**Macaca mulatta Alpha-synuclein (SNCA)**

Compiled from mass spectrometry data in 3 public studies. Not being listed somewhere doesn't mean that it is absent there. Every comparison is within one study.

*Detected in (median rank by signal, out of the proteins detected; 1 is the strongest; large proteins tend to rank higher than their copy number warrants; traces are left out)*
superior temporal gyrus	#61 of 6000 (1 study)
frontal pole	#65 of 6000 (1 study)
supramarginal gyrus	#73 of 6200 (1 study)
entorhinal cortex	#42 of 1300 (1 study)
hippocampus	#96 of 5800 (1 study)
primary visual cortex	#60 of 1200 (1 study)
dorsolateral prefrontal cortex	#65 of 1100 (1 study)
hypothalamus	#160 of 6100 (1 study)
femoral vein	#690 of 3300 (1 study)
facial skin	#820 of 3400 (1 study)
femoral artery	#1100 of 3500 (1 study)
pituitary gland	#1900 of 7200 (1 study)
carotid artery	#1900 of 4500 (1 study)
lung	#2700 of 6200 (1 study)
adrenal gland	#3200 of 7100 (1 study)
aortic arch	#3200 of 4800 (1 study)
liver	#3300 of 4900 (1 study)
kidney	#3700 of 5900 (1 study)
spleen	#4200 of 6400 (1 study)

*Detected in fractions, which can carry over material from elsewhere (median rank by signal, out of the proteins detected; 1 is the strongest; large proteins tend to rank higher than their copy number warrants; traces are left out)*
prefrontal cortex, heat-stable fraction	#35 of 1200 (1 study)